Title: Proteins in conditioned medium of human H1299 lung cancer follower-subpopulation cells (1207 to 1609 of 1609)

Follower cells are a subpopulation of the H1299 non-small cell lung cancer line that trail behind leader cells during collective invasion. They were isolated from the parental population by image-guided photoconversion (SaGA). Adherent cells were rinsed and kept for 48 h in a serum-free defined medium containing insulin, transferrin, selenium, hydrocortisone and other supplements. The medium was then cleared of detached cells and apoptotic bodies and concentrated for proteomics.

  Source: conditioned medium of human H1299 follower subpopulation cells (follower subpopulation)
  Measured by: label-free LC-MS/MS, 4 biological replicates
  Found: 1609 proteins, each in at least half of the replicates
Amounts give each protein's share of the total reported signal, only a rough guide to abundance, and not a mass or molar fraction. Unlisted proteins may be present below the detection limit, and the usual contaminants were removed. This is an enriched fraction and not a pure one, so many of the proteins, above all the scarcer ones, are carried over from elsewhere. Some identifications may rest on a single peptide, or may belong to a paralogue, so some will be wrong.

Gene	Protein name	Amount (ppm)	Usual location
SEPHS1	Selenide, water dikinase 1	70	cell membrane and nucleus
ADK	Adenosine kinase	70	nucleus and cytoplasm
ESYT1	Extended synaptotagmin-1	69	endoplasmic reticulum and cell membrane
LSM3	U6 snRNA-associated Sm-like protein LSm3	69	nucleus
FHL1	Four and a half LIM domains protein 1	69	cytoplasm and nucleus
CAB39	Calcium-binding protein 39	69	cytoplasm
AK6	Adenylate kinase isoenzyme 6	69	cytoplasm and nucleus
NRAS/HRAS/KRAS	GTPase NRas	68	cell membrane and Golgi
XPOT	Exportin-T	68	nucleus and cytoplasm
POLE3	DNA polymerase epsilon subunit 3	68	nucleus
SLC2A1	Solute carrier family 2, facilitated glucose transporter member 1	68	cell membrane and melanosome
PSMD11	26S proteasome non-ATPase regulatory subunit 11	68	nucleus and cytoplasm
HSPA4L	Heat shock 70 kDa protein 4L	68	cytoplasm and nucleus
POLR2E	DNA-directed RNA polymerases I, II, and III subunit RPABC1	67	nucleus and nucleolus
AFDN	Afadin	67	cell junction and adherens junction
GINM1	Glycoprotein integral membrane protein 1	67	membrane
PIR	Pirin	67	nucleus and cytoplasm
CDC5L	Cell division cycle 5-like protein	67	nucleus and cytoplasm
NOP56	Nucleolar protein 56	67	nucleus and nucleolus
SERPINF1	Pigment epithelium-derived factor	67	secreted and melanosome
HMGCS1	Hydroxymethylglutaryl-CoA synthase, cytoplasmic	67	cytoplasm
RTRAF	RNA transcription, translation and transport factor protein	67	nucleus and cytoplasm
PFDN1	Prefoldin subunit 1	67	
PSPH	Phosphoserine phosphatase	67	cytoplasm and cytosol
PEPD	Xaa-Pro dipeptidase	67	
TXNDC12	Thioredoxin domain-containing protein 12	66	endoplasmic reticulum
OSBP	Oxysterol-binding protein 1	65	cytoplasm and cytosol
PRKAR1A	cAMP-dependent protein kinase type I-alpha regulatory subunit	65	cell membrane
AIP	AH receptor-interacting protein	65	cytoplasm
RRBP1	Ribosome-binding protein 1	65	endoplasmic reticulum
RPL30	Large ribosomal subunit protein eL30	65	cytoplasm
BZW2	eIF5-mimic protein 1	65	cytoplasm
ADSL	Adenylosuccinate lyase	65	
CKAP5	Cytoskeleton-associated protein 5	65	cytoplasm and cytoskeleton
GSR	Glutathione reductase, mitochondrial	65	mitochondrion and cytoplasm
OXSR1	Serine/threonine-protein kinase OSR1	65	cytoplasm
VPS28	Vacuolar protein sorting-associated protein 28 homolog	64	cell membrane and late endosome membrane
CD63	CD63 antigen	64	cell membrane and lysosome
RPA3	Replication protein A 14 kDa subunit	64	nucleus
MYCBP	c-Myc-binding protein	64	cytoplasm and nucleus
BAG6	Large proline-rich protein BAG6	64	cytoplasm and cytosol
PPID	Peptidyl-prolyl cis-trans isomerase D	64	cytoplasm and nucleus
GPS1	COP9 signalosome complex subunit 1	64	cytoplasm and nucleus
SEC23B	Protein transport protein Sec23B	64	cytoplasmic vesicle and copii-coated vesicle membrane
RPL13A/RPL13AP3	Large ribosomal subunit protein uL13	63	cytoplasm
RPRD1B	Regulation of nuclear pre-mRNA domain-containing protein 1B	63	nucleus
SNRPD1	Small nuclear ribonucleoprotein Sm D1	63	cytoplasm and cytosol
APLP1	Amyloid beta precursor like protein 1	63	cell membrane and cytoplasm
RPS13	Small ribosomal subunit protein uS15	63	cytoplasm and nucleus
COPZ1	Coatomer subunit zeta-1	63	cytoplasm and Golgi
PBDC1	Protein PBDC1	62	
F11R	Junctional adhesion molecule A	62	cell junction and tight junction
USO1	General vesicular transport factor p115	62	cytoplasm and cytosol
RPL7A	Large ribosomal subunit protein eL8	62	cytoplasm
ZNF428	Zinc finger protein 428	62	
DTD1	D-aminoacyl-tRNA deacylase 1	62	nucleus and cytoplasm
SRA1	Steroid receptor RNA activator 1	62	nucleus and cytoplasm
ADSS2	Adenylosuccinate synthetase isozyme 2	62	cytoplasm and mitochondrion
NMD3	60S ribosomal export protein NMD3	61	cytoplasm and nucleus
CAP2	Adenylyl cyclase-associated protein 2	61	cell membrane
GET3	ATPase GET3	61	cytoplasm and endoplasmic reticulum
CSTF1	Cleavage stimulation factor subunit 1	61	nucleus
GTF2I	General transcription factor II-I	61	cytoplasm and nucleus
PPME1	Protein phosphatase methylesterase 1	61	
DKK1	Dickkopf-related protein 1	61	secreted
AP1S1	AP-1 complex subunit sigma-1A	60	Golgi and cytoplasmic vesicle membrane
PRPS2/PRPS1	Ribose-phosphate pyrophosphokinase 2	60	
RPS16	Small ribosomal subunit protein uS9	60	cytoplasm and nucleus
MICB	MHC class I polypeptide-related sequence B	60	cell membrane
CUL3	Cullin-3	60	nucleus and Golgi
SNW1	SNW domain-containing protein 1	60	nucleus
ATP2A2/ATP2A1	Sarcoplasmic/endoplasmic reticulum calcium ATPase 2	60	endoplasmic reticulum and sarcoplasmic reticulum membrane
DYNC1LI1	Cytoplasmic dynein 1 light intermediate chain 1	60	cytoplasm and chromosome
BPNT1	3'(2'),5'-bisphosphate nucleotidase 1	59	
CLINT1	Clathrin interactor 1	59	cytoplasm and perinuclear region
PSME3	Proteasome activator complex subunit 3	59	nucleus and cytoplasm
NECAP2	Adaptin ear-binding coat-associated protein 2	59	cytoplasmic vesicle and clathrin-coated vesicle membrane
KTN1	Kinectin	59	endoplasmic reticulum
PRKAR2A	cAMP-dependent protein kinase type II-alpha regulatory subunit	59	cytoplasm and cell membrane
AGFG1	Arf-GAP domain and FG repeat-containing protein 1	59	nucleus and cytoplasmic vesicle
RRAS	Ras-related protein R-Ras	58	cell membrane
CSNK2A1/CSNK2A3	Casein kinase II subunit alpha	58	nucleus
CCAR2	Cell cycle and apoptosis regulator protein 2	58	nucleus and cytoplasm
SNX9	Sorting nexin-9	58	cytoplasmic vesicle membrane and cell membrane
ECH1	Delta(3,5)-Delta(2,4)-dienoyl-CoA isomerase, mitochondrial	58	mitochondrion and peroxisome
SART3	Spliceosome associated factor 3, U4/U6 recycling protein	58	nucleus and nucleoplasm
ASF1A	Histone chaperone ASF1A	58	nucleus and chromosome
NAXE	NAD(P)H-hydrate epimerase	58	mitochondrion and secreted
CETN2	Centrin-2	58	cytoplasm and cytoskeleton
USP7	Ubiquitin carboxyl-terminal hydrolase 7	58	nucleus and cytoplasm
BCCIP	BRCA2 and CDKN1A-interacting protein	58	nucleus and cytoplasm
MYH14	Myosin-14	57	
DLG1	Disks large homolog 1	57	cell membrane and basolateral cell membrane
NDUFAB1	Acyl carrier protein, mitochondrial	57	mitochondrion
NUP62	Nuclear pore glycoprotein p62	57	nucleus and nuclear pore complex
LRRFIP1	Leucine-rich repeat flightless-interacting protein 1	57	nucleus and cytoplasm
TES	Testin	57	cytoplasm and cell junction
MVD	Diphosphomevalonate decarboxylase	57	cytoplasm
CLN5	Bis(monoacylglycero)phosphate synthase CLN5	56	lysosome and membrane
DDX39A	ATP-dependent RNA helicase DDX39A	56	nucleus and cytoplasm
PSMD13	26S proteasome non-ATPase regulatory subunit 13	56	
RRS1	Ribosome biogenesis regulatory protein homolog	56	nucleus and nucleolus
PLS1	Plastin-1	56	cytoplasm and cell projection
LSM14A	Protein LSM14 homolog A	55	cytoplasm and p-body
PSME3IP1	PSME3-interacting protein	55	nucleus
HDDC2	5'-deoxynucleotidase HDDC2	55	
SEMA4B	Semaphorin-4B	55	membrane
LRRC47	Leucine-rich repeat-containing protein 47	55	
TOR1B	Torsin-1B	55	endoplasmic reticulum and nucleus
ERP29	Endoplasmic reticulum resident protein 29	55	endoplasmic reticulum and melanosome
MDK	Midkine	54	secreted
PPP1R13L	RelA-associated inhibitor	54	cytoplasm and nucleus
RSU1	Ras suppressor protein 1	54	
EIF4A2	Eukaryotic initiation factor 4A-II	54	
CPOX	Oxygen-dependent coproporphyrinogen-III oxidase, mitochondrial	54	mitochondrion
VTA1	Vacuolar protein sorting-associated protein VTA1 homolog	54	cytoplasm and endosome membrane
CRYZ	Quinone oxidoreductase	54	cytoplasm
HAT1	Histone acetyltransferase type B catalytic subunit	53	nucleus and mitochondrion
RPL28	Large ribosomal subunit protein eL28	53	cytoplasm
MTDH	Protein LYRIC	53	endoplasmic reticulum and nucleus
ACP1	Low molecular weight phosphotyrosine protein phosphatase	53	cytoplasm
ATP6V1A	V-type proton ATPase catalytic subunit A	53	cytoplasm and cytosol
EIF3K	Eukaryotic translation initiation factor 3 subunit K	53	nucleus and cytoplasm
RPL19	Large ribosomal subunit protein eL19	52	cytoplasm
PFAS	Phosphoribosylformylglycinamidine synthase	52	cytoplasm
ADISSP	Adipose-secreted signaling protein	52	secreted
DNAJB4	DnaJ homolog subfamily B member 4	52	cytoplasm and cell membrane
GFUS	GDP-L-fucose synthase	52	
DDX42	ATP-dependent RNA helicase DDX42	52	cytoplasm and nucleus
UBLCP1	Ubiquitin-like domain-containing CTD phosphatase 1	52	nucleus
MGAT2	Alpha-1,6-mannosyl-glycoprotein 2-beta-N-acetylglucosaminyltransferase	52	Golgi
EBNA1BP2	Probable rRNA-processing protein EBP2	51	nucleus and nucleolus
UBR4	E3 ubiquitin-protein ligase UBR4	51	cytoplasm and cytoskeleton
POLR2G	DNA-directed RNA polymerase II subunit RPB7	51	nucleus
KPNA3	Importin subunit alpha-4	51	cytoplasm and nucleus
AAGAB	Alpha- and gamma-adaptin-binding protein p34	51	cytoplasm and cytosol
SNX12	Sorting nexin-12	51	membrane
DLD	Dihydrolipoyl dehydrogenase, mitochondrial	51	mitochondrion and nucleus
TIAL1	Nucleolysin TIAR	51	nucleus and cytoplasm
NQO2	Ribosyldihydronicotinamide dehydrogenase [quinone]	51	cytoplasm
PHGDH	D-3-phosphoglycerate dehydrogenase	50	
SLC7A5	Large neutral amino acids transporter small subunit 1	50	apical cell membrane and cell membrane
SLC16A3	Monocarboxylate transporter 4	50	cell membrane and basolateral cell membrane
LSM4	U6 snRNA-associated Sm-like protein LSm4	50	nucleus
IMMT	MICOS complex subunit MIC60	50	mitochondrion
GCLM	Glutamate--cysteine ligase regulatory subunit	50	
MELTF	Melanotransferrin	50	cell membrane
PTK2	Focal adhesion kinase 1	50	cell junction and focal adhesion
DCTD	Deoxycytidylate deaminase	50	
SF3A3	Splicing factor 3A subunit 3	50	nucleus
SMC1A	Structural maintenance of chromosomes protein 1A	50	nucleus and chromosome
EXOSC9	Exosome complex component RRP45	50	cytoplasm and nucleus
CDCP1	CUB domain-containing protein 1	50	cell membrane and secreted
OS9	Protein OS-9	50	endoplasmic reticulum
DYNLL2	Dynein light chain 2, cytoplasmic	50	cytoplasm and cytoskeleton
SNRPG/SNRPGP15	Small nuclear ribonucleoprotein G	49	cytoplasm and cytosol
TRMT112	Multifunctional methyltransferase subunit TRM112-like protein	49	nucleus and nucleoplasm
NPM3	Nucleoplasmin-3	49	nucleus and nucleolus
FARSA	Phenylalanine--tRNA ligase alpha subunit	49	cytoplasm
TP53BP1	TP53-binding protein 1	48	nucleus and chromosome
NUDT21	Cleavage and polyadenylation specificity factor subunit 5	48	nucleus and cytoplasm
UPF1	Regulator of nonsense transcripts 1	48	cytoplasm and p-body
ZNF207	BUB3-interacting and GLEBS motif-containing protein ZNF207	48	nucleus and chromosome
STOM	Stomatin	48	cell membrane and cytoplasm
PTK7	Inactive tyrosine-protein kinase 7	47	membrane and cell junction
EXT1	Exostosin-1	47	Golgi and endoplasmic reticulum
CLPP	ATP-dependent Clp protease proteolytic subunit, mitochondrial	47	mitochondrion
CEP43	Centrosomal protein 43	47	cytoplasm and cytoskeleton
FZD6	Frizzled-6	47	membrane and cell membrane
HEXIM1	Protein HEXIM1	47	nucleus and cytoplasm
SEC23A	Protein transport protein Sec23A	47	cytoplasmic vesicle and copii-coated vesicle membrane
SEC24C	Protein transport protein Sec24C	47	cytoplasmic vesicle and copii-coated vesicle membrane
HMGB3	High mobility group protein B3	46	nucleus and chromosome
CWC27	Spliceosome-associated protein CWC27 homolog	46	nucleus
TXLNA	Alpha-taxilin	46	
MACF1	Microtubule-actin cross-linking factor 1, isoforms 1/2/3/4/5	46	cytoplasm and cytoskeleton
PSMD9	26S proteasome non-ATPase regulatory subunit 9	46	
CTPS1	CTP synthase 1	46	cytoplasm and cytosol
CTSD	Cathepsin D	45	lysosome and melanosome
ATP5F1B	ATP synthase F(1) complex subunit beta, mitochondrial	45	mitochondrion
PAPSS1	Bifunctional 3'-phosphoadenosine 5'-phosphosulfate synthase 1	45	
HIF1AN	Hypoxia-inducible factor 1-alpha inhibitor	45	nucleus and cytoplasm
PPP3R1	Calcineurin subunit B type 1	45	cytoplasm and cytosol
SYNE2	Nesprin-2	45	nucleus and sarcoplasmic reticulum membrane
PYGL	Glycogen phosphorylase, liver form	45	cytoplasm and cytosol
MMP9	Matrix metalloproteinase-9	45	secreted and extracellular space
TRIP10	Cdc42-interacting protein 4	44	cytoplasm and cytoskeleton
RSF1	Remodeling and spacing factor 1	44	nucleus
UBQLN4	Ubiquilin-4	44	nucleus and cytoplasm
USP9X	Ubiquitin carboxyl-terminal hydrolase 9X	44	cytoplasm and cytosol
PSMD14	26S proteasome non-ATPase regulatory subunit 14	44	
TIPRL	TIP41-like protein	44	cytoplasm
URM1	Ubiquitin-related modifier 1	44	cytoplasm
OAF	Out at first protein homolog	44	
NOP14	Nucleolar protein 14	44	nucleus and nucleolus
POLDIP3	Polymerase delta-interacting protein 3	43	nucleus and cytoplasm
MAP1B	Microtubule-associated protein 1B	43	cytoplasm and cytoskeleton
CPSF2	Cleavage and polyadenylation specificity factor subunit 2	43	nucleus
RNPEP	Aminopeptidase B	43	secreted
CYB5A	Cytochrome b5	43	endoplasmic reticulum and microsome membrane
DYNC1LI2	Cytoplasmic dynein 1 light intermediate chain 2	43	cytoplasm and cytoskeleton
UBE2M	NEDD8-conjugating enzyme Ubc12	43	
TRPV2	Transient receptor potential cation channel subfamily V member 2	42	cell membrane and cytoplasm
SLC1A5	Neutral amino acid transporter B(0)	42	cell membrane and melanosome
PARVA/PARVB	Alpha-parvin	42	cell junction and focal adhesion
SORT1	Sortilin	42	Golgi and endosome membrane
HCFC1	Host cell factor 1	42	cytoplasm and nucleus
PDLIM5	PDZ and LIM domain protein 5	42	postsynaptic density and presynapse
ICAM5	Intercellular adhesion molecule 5	42	membrane
XPO5	Exportin-5	41	nucleus and cytoplasm
ADGRE5	Adhesion G protein-coupled receptor E5	41	cell membrane and secreted
RPL23	Large ribosomal subunit protein uL14	41	cytoplasm
IPO9	Importin-9	41	cytoplasm and nucleus
NECTIN3	Nectin-3	40	cell membrane and postsynaptic cell membrane
RECQL	ATP-dependent DNA helicase Q1	40	nucleus
IGFBPL1	Insulin-like growth factor-binding protein-like 1	40	secreted
PEG10	Retrotransposon-derived protein PEG10	40	extracellular vesicle membrane and cytoplasm
NUP93	Nuclear pore complex protein Nup93	40	nucleus and nuclear pore complex
PSMG4	Proteasome assembly chaperone 4	40	
CDK6	Cyclin-dependent kinase 6	39	cytoplasm and nucleus
WDR12	Ribosome biogenesis protein WDR12	39	nucleus and nucleolus
SGTA	Small glutamine-rich tetratricopeptide repeat-containing protein alpha	39	cytoplasm and nucleus
HEBP1	Heme-binding protein 1	39	cytoplasm
MEAK7	MTOR-associated protein MEAK7	39	membrane and cytoplasm
NOMO3/NOMO1/NOMO2	BOS complex subunit NOMO3	39	endoplasmic reticulum
NECAP1	Adaptin ear-binding coat-associated protein 1	39	cytoplasmic vesicle and clathrin-coated vesicle membrane
CCDC28B	Coiled-coil domain-containing protein 28B	38	cytoplasm and cytoskeleton
CUL1	Cullin-1	38	
ALAD	Delta-aminolevulinic acid dehydratase	38	cytoplasm and cytosol
RBM39	RNA-binding protein 39	38	nucleus
RMDN1	Regulator of microtubule dynamics protein 1	38	cytoplasm and cytoskeleton
TUFM	Elongation factor Tu, mitochondrial	38	mitochondrion
UBA3	NEDD8-activating enzyme E1 catalytic subunit	38	
PRTFDC1	Phosphoribosyltransferase domain-containing protein 1	37	
ANXA6	Annexin A6	37	cytoplasm and melanosome
PDGFD	Platelet-derived growth factor D	37	secreted
RGMB	Repulsive guidance molecule B	37	cell membrane and membrane raft
SZRD1	SUZ RNA-binding domain-containing	37	
NONO	Non-POU domain-containing octamer-binding protein	37	nucleus and nucleolus
PLPBP	Pyridoxal phosphate homeostasis protein	37	
GLB1	Beta-galactosidase	37	lysosome and cytoplasm
MYL1/MYL3	Myosin light chain 1/3, skeletal muscle isoform	37	
CHMP5	Charged multivesicular body protein 5	37	cytoplasm and cytosol
HDLBP	Vigilin	36	cytoplasm and nucleus
PYM1	Partner of Y14 and mago	36	cytoplasm and nucleus
MSRA	Mitochondrial peptide methionine sulfoxide reductase	35	mitochondrion and cytoplasm
NDRG3	Protein NDRG3	35	
DDX46	Probable ATP-dependent RNA helicase DDX46	35	nucleus and cajal body
ELAC2	Zinc phosphodiesterase ELAC protein 2	35	mitochondrion and nucleus
METAP2	Methionine aminopeptidase 2	35	cytoplasm
GTF2F2	General transcription factor IIF subunit 2	35	nucleus
SCFD1	Sec1 family domain-containing protein 1	34	cytoplasm and endoplasmic reticulum
DFFA	DNA fragmentation factor subunit alpha	34	cytoplasm
COX16	Cytochrome c oxidase assembly protein COX16 homolog, mitochondrial	34	mitochondrion
ITGB5	Integrin beta-5	34	cell membrane
FBLN5	Fibulin-5	34	secreted and extracellular space
MVP	Major vault protein	34	cytoplasm and nucleus
EPS8	Epidermal growth factor receptor kinase substrate 8	33	cytoplasm and cell cortex
DNAJC27	DnaJ homolog subfamily C member 27	33	nucleus
SNX6	Sorting nexin-6	33	early endosome and early endosome membrane
PUDP	Pseudouridine-5'-phosphatase	32	
OGFR	Opioid growth factor receptor	32	cytoplasm and nucleus
MPHOSPH6	M-phase phosphoprotein 6	31	nucleus and nucleolus
CYB5R3	NADH-cytochrome b5 reductase 3	31	endoplasmic reticulum and mitochondrion
NRDC	Nardilysin	30	mitochondrion and cell projection
CHST14	Carbohydrate sulfotransferase 14	30	Golgi
GAA	Lysosomal alpha-glucosidase	30	lysosome
ARPC1A	Actin-related protein 2/3 complex subunit 1A	30	cytoplasm and cytoskeleton
TRA2B	Transformer-2 protein homolog beta	30	nucleus
PRPF8	Pre-mRNA-processing-splicing factor 8	30	nucleus
DCTN3	Dynactin subunit 3	30	cytoplasm and cytoskeleton
AKR1A1	Aldo-keto reductase family 1 member A1	30	cytoplasm and cytosol
SNAP23	Synaptosomal-associated protein 23	30	cell membrane and synapse
TXNRD1	Thioredoxin reductase 1, cytoplasmic	29	cytoplasm and nucleus
BLVRA	Biliverdin reductase A	29	cytoplasm and cytosol
DBNL	Drebrin-like protein	29	cytoplasm and cytoskeleton
CS	Citrate synthase, mitochondrial	29	mitochondrion
SCG2	Secretogranin-2	29	secreted
SMC3	Structural maintenance of chromosomes protein 3	29	nucleus and chromosome
ATP2B1	Plasma membrane calcium-transporting ATPase 1	29	cell membrane and basolateral cell membrane
FAHD1	Oxaloacetate tautomerase FAHD1, mitochondrial	29	mitochondrion and cytoplasm
CKS1B	Cyclin-dependent kinases regulatory subunit 1	28	
ATG3	Ubiquitin-like-conjugating enzyme ATG3	28	cytoplasm
TIGAR	Fructose-2,6-bisphosphatase TIGAR	28	cytoplasm and nucleus
CGREF1	Cell growth regulator with EF hand domain protein 1	28	secreted
RPL27	Large ribosomal subunit protein eL27	28	cytoplasm and cytosol
PRRC2C	Protein PRRC2C	28	cytoplasm and stress granule
UBE2Z	Ubiquitin-conjugating enzyme E2 Z	28	cytoplasm and nucleus
EXOSC8	Exosome complex component RRP43	28	cytoplasm and nucleus
CAPN1	Calpain-1 catalytic subunit	28	cytoplasm and cell membrane
TXNL4A	Thioredoxin-like protein 4A	28	nucleus
XYLT2	Xylosyltransferase 2	28	Golgi and secreted
RPS26	Small ribosomal subunit protein eS26	27	cytoplasm and cytosol
MYO1C	Unconventional myosin-Ic	27	cytoplasm and nucleus
IDE	Insulin-degrading enzyme	27	cytoplasm and cytosol
YKT6	Synaptobrevin homolog YKT6	27	cytoplasm and cytosol
PTK2B	Protein-tyrosine kinase 2-beta	27	cytoplasm and perinuclear region
IRF2BP2/IRF2BPL	Interferon regulatory factor 2-binding protein 2	26	cytoplasm and nucleus
EIF4A3	Eukaryotic initiation factor 4A-III	26	nucleus and cytoplasm
OTUD6B	Deubiquitinase OTUD6B	26	
MAN2B1	Lysosomal alpha-mannosidase	26	lysosome
NOTCH2	Neurogenic locus notch homolog protein 2	26	cell membrane and nucleus
TKFC	Triokinase/FMN cyclase	26	
GALK1	Galactokinase	26	
PPM1A	Protein phosphatase 1A	26	nucleus and cytoplasm
DDRGK1	DDRGK domain-containing protein 1	25	endoplasmic reticulum
PPP1R14B	Protein phosphatase 1 regulatory subunit 14B	25	cytoplasm
PTPRJ	Receptor-type tyrosine-protein phosphatase eta	25	cell membrane and cell projection
RO60	RNA-binding protein RO60	25	cytoplasm
C19orf25	UPF0449 protein C19orf25	24	
WNK1	Serine/threonine-protein kinase WNK1	24	cytoplasm and nucleus
POLR2D	DNA-directed RNA polymerase II subunit RPB4	24	nucleus
OSTF1	Osteoclast-stimulating factor 1	24	cytoplasm
EPHA7/EPHA10	Ephrin type-A receptor 7	24	cell membrane
ECE1	Endothelin-converting enzyme 1	24	cell membrane
PAGE2/PAGE2B	P antigen family member 2	24	
UQCRH	Cytochrome b-c1 complex subunit 6, mitochondrial	23	mitochondrion
CSF1	Macrophage colony-stimulating factor 1	23	cell membrane and secreted
PPM1F	Protein phosphatase 1F	23	
PSMB9	Proteasome subunit beta type-9	23	cytoplasm and nucleus
PACSIN2	Protein kinase C and casein kinase substrate in neurons protein 2	23	cytoplasm and cytoskeleton
PRPSAP2/PRPSAP1	Phosphoribosyl pyrophosphate synthase-associated protein 2	22	
POMGNT1	Protein O-linked-mannose beta-1,2-N-acetylglucosaminyltransferase 1	22	Golgi
KPNA6	Importin subunit alpha-7	22	
MAVS	Mitochondrial antiviral-signaling protein	22	mitochondrion and peroxisome
DIABLO	Diablo IAP-binding mitochondrial protein	22	mitochondrion and cytoplasm
SMU1	WD40 repeat-containing protein SMU1	22	cytoplasm and nucleus
CBS	Cystathionine beta-synthase	22	cytoplasm and nucleus
RCN3	Reticulocalbin-3	22	endoplasmic reticulum
SF3A2	Splicing factor 3A subunit 2	21	nucleus
MRI1	Methylthioribose-1-phosphate isomerase	21	nucleus and cytoplasm
ECHDC1	Ethylmalonyl-CoA decarboxylase	21	cytoplasm and cytosol
DRAP1	Dr1-associated corepressor	21	nucleus
SMC4	Structural maintenance of chromosomes protein 4	21	nucleus and cytoplasm
CCDC12	Coiled-coil domain-containing protein 12	21	
PRRC2A	Protein PRRC2A	21	cytoplasm and nucleus
AAMP	Angio-associated migratory cell protein	21	cell membrane and cytoplasm
TOMM22	Mitochondrial import receptor subunit TOM22 homolog	20	mitochondrion
LANCL1	Glutathione S-transferase LANCL1	20	cytoplasm and cell membrane
SMNDC1	Survival of motor neuron-related-splicing factor 30	20	nucleus and cajal body
PCNP	PEST proteolytic signal-containing nuclear protein	20	nucleus
IGBP1	Immunoglobulin-binding protein 1	20	cytoplasm
IFNAR1	Interferon alpha/beta receptor 1	20	cell membrane and late endosome
QARS1	Glutamine--tRNA ligase	19	cytoplasm and cytosol
FREM2	FRAS1-related extracellular matrix protein 2	19	cell membrane
MTREX	Exosome RNA helicase MTR4	19	nucleus and nucleoplasm
B3GNT5	Lactosylceramide 1,3-N-acetyl-beta-D-glucosaminyltransferase	18	Golgi
BCL2L13	Bcl-2-like protein 13	18	mitochondrion and nucleus
RAMAC	RNA guanine-N7 methyltransferase activating subunit	18	nucleus
COPS3	COP9 signalosome complex subunit 3	18	cytoplasm and nucleus
RPL27A	Large ribosomal subunit protein uL15	18	cytoplasm
CBFB	Core-binding factor subunit beta	18	nucleus
GCNT2	N-acetyllactosaminide beta-1,6-N-acetylglucosaminyl-transferase	18	Golgi
JAG1	Protein jagged-1	17	membrane and cell membrane
STAU1	Double-stranded RNA-binding protein Staufen homolog 1	17	cytoplasm and rough endoplasmic reticulum
EPHA5	Ephrin type-A receptor 5	17	cell membrane and cell projection
GTF2A1	Transcription initiation factor IIA subunit 1	17	nucleus
RPL18A	Large ribosomal subunit protein eL20	17	cytoplasm
DRG1	Developmentally-regulated GTP-binding protein 1	17	nucleus and cytoplasm
SCAF11	Protein SCAF11	16	nucleus
ADRM1	Proteasomal ubiquitin receptor ADRM1	16	cytoplasm and nucleus
CHMP3	Charged multivesicular body protein 3	16	cytoplasm and cytosol
GABARAPL2	Gamma-aminobutyric acid receptor-associated protein-like 2	16	cytoplasmic vesicle and autophagosome
EIF1AD	Probable RNA-binding protein EIF1AD	16	nucleus
OCIAD1	OCIA domain-containing protein 1	16	endosome
ITGA2	Integrin alpha-2	16	membrane
METAP1	Methionine aminopeptidase 1	15	cytoplasm
CAV1	Caveolin-1	15	Golgi and cell membrane
DDX5	Probable ATP-dependent RNA helicase DDX5	15	nucleus and nucleolus
SERPINH1	Serpin H1	15	endoplasmic reticulum
CYFIP1/CYFIP2	Cytoplasmic FMR1-interacting protein 1	15	cytoplasm and perinuclear region
ALCAM	CD166 antigen	15	cell membrane and cell projection
MAD2L1	Mitotic spindle assembly checkpoint protein MAD2A	15	nucleus and chromosome
NAGK	N-acetyl-D-glucosamine kinase	14	
RBX1	E3 ubiquitin-protein ligase RBX1	14	cytoplasm and nucleus
SLIT3	Slit homolog 3 protein	14	secreted
AP1G1	AP-1 complex subunit gamma-1	13	Golgi and cytoplasmic vesicle
GAR1	H/ACA ribonucleoprotein complex subunit 1	13	nucleus and nucleolus
LYPLA2	Acyl-protein thioesterase 2	13	cytoplasm
DIAPH1	Protein diaphanous homolog 1	13	cell membrane and cell projection
HYPK	Huntingtin-interacting protein K	13	nucleus and cytoplasm
RPA2	Replication protein A 32 kDa subunit	13	nucleus and pml body
DOHH	Deoxyhypusine hydroxylase	13	
EEA1	Early endosome antigen 1	12	cytoplasm and early endosome membrane
CCDC6	Coiled-coil domain-containing protein 6	12	cytoplasm and cytoskeleton
CFDP1	Craniofacial development protein 1	12	chromosome and centromere
RACGAP1	Rac GTPase-activating protein 1	12	nucleus and cytoplasm
GET4	Golgi to ER traffic protein 4 homolog	12	cytoplasm and cytosol
BDP1	Transcription factor TFIIIB component B'' homolog	12	nucleus
SMPDL3A	Cyclic GMP-AMP phosphodiesterase SMPDL3A	12	secreted
PLXNA1	Plexin-A1	11	cell membrane
ECPAS	Proteasome adapter and scaffold protein ECM29	11	endoplasmic reticulum and endosome
NSF	Vesicle-fusing ATPase	11	cytoplasm
FARSB	Phenylalanine--tRNA ligase beta subunit	10	cytoplasm
EXOSC2	Exosome complex component RRP4	10	cytoplasm and nucleus
GPX4	Phospholipid hydroperoxide glutathione peroxidase GPX4	10	mitochondrion and cytoplasm
HPCAL1	Hippocalcin-like protein 1	9.8	membrane
H1-10	Histone H1.10	8	nucleus and chromosome
UBE2G1	Ubiquitin-conjugating enzyme E2 G1	8	
GSS	Glutathione synthetase	7	
MMP1	Interstitial collagenase	6.7	secreted and extracellular space
CA11	Carbonic anhydrase-related protein 11	4.9	secreted
ICOSLG	ICOS ligand	4.9	cell membrane